## RPS24B, Small ribosomal subunit protein eS24y, Arabidopsis thaliana [Q8LC83]

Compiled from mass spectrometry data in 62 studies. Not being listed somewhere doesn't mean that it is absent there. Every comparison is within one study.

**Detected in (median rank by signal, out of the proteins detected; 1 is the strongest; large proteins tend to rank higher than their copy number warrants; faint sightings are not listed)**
mature pollen — no. 68 of 3700 (1 study)
embryo — no. 140 of 1900 (1 study)
cell suspension culture — no. 410 of 4800 (1 study)
whole plant — no. 420 of 4600 (5 studies, 210 to 1400)
root — no. 470 of 5700 (6 studies, 140 to 710)
rosette — no. 390 of 3800 (3 studies, 290 to 510)
seed — no. 480 of 4600 (2 studies, 330 to 620)
shoot — no. 570 of 4400 (5 studies, 280 to 860)
cultured cells — no. 690 of 3500 (3 studies, 300 to 1100)
seedling — no. 780 of 3800 (17 studies, middle half 570 to 1500)
leaf — no. 770 of 2700 (12 studies, middle half 620 to 1400)
seedling (Arabidopsis thaliana with Actinacidiphila bryophytorum) — no. 840 of 2400 (1 study)
seedling (Arabidopsis thaliana with Actinacidiphila cocklensis) — no. 890 of 2400 (1 study)
leaf epidermis (Arabidopsis thaliana with Fusarium graminearum) — no. 2400 of 3600 (1 study)

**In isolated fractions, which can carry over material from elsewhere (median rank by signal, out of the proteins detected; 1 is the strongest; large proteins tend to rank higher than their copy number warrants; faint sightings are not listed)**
leaf, endogenous peptides — no. 8 of 180 (1 study)
seed, monosomes — no. 210 of 6300 (1 study)
inflorescence, nuclei-enriched extract — no. 210 of 3200 (1 study)
seed, polysomes — no. 420 of 5300 (1 study)
cultured cells, clathrin-coated vesicles — no. 380 of 3400 (1 study)
leaf, membranes — no. 320 of 2000 (2 studies, 250 to 380)
root, plasma membrane — no. 500 of 4800 (1 study)
leaf, thylakoid membranes — no. 340 of 2000 (1 study)
cell suspension culture, soluble fraction — no. 620 of 6000 (1 study)

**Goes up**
48 h vs 26 h after imbibition [seeds of Arabidopsis thaliana Col-0]: 1.6× (n=3)
48 h white light vs 0 h (etiolated) [whole seedlings of Arabidopsis thaliana Col-0 grown 3 days in the dark]: 1.8× (n=3)
72 h white light vs 0 h (etiolated) [whole seedlings of Arabidopsis thaliana Col-0 grown 3 days in the dark]: 1.8× (n=3)
96 h white light vs 0 h (etiolated) [whole seedlings of Arabidopsis thaliana Col-0 grown 3 days in the dark]: 1.9× (n=3)
150 mM NaCl for 2 days vs untreated, in Col-0 [seedlings of Arabidopsis thaliana Col-0]: 5.7× (n=3)
48 h phosphate resupply vs continued phosphate starvation [shoots of Arabidopsis thaliana seedlings]: 2.3× (n=4)

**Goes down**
cold (5 °C, 7 days) in the dark vs 20 °C at standard light, both with dexamethasone [leaves of hydroponically grown Arabidopsis thaliana plants carrying dexamethasone-inducible HvCKX2 (DEX:CKX)]: 1.7×
Cvi-0 vs Col-0, imbibed seeds, monosomal fraction [seeds of Arabidopsis thaliana accession Cvi-0 vs seeds of Arabidopsis thaliana accession Col-0]: 11× (n=3)
Cvi-0 vs Col-0, imbibed seeds, polysomal fraction [seeds of Arabidopsis thaliana accession Cvi-0 vs seeds of Arabidopsis thaliana accession Col-0]: 5.8× (n=3)
nitrogen starvation vs control with nitrogen, in atg5 knockout [Arabidopsis thaliana plants]: 1.7× (n=4)
nitrogen starvation vs control with nitrogen, in atg7 knockout [Arabidopsis thaliana plants]: 2.9× (n=4)
nitrogen starvation vs control with nitrogen, in atg8 nine-gene mutant [Arabidopsis thaliana plants]: 1.7× (n=4)